shc-1 – SHC-transforming protein homolog 1 in Caenorhabditis elegans [Q9TYT3]

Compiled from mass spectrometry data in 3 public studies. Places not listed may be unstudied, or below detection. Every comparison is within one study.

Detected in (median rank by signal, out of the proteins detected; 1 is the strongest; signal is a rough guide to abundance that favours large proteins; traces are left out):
  young adult  no. 3100 of 5400 (1 study)
  L4 larva  no. 3300 of 6000 (1 study)
  whole body  no. 3300 of 5300 (1 study)

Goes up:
  day 6 vs day 0, wild type, in insoluble protein aggregates from Caenorhabditis elegans: 3.3× (n=3)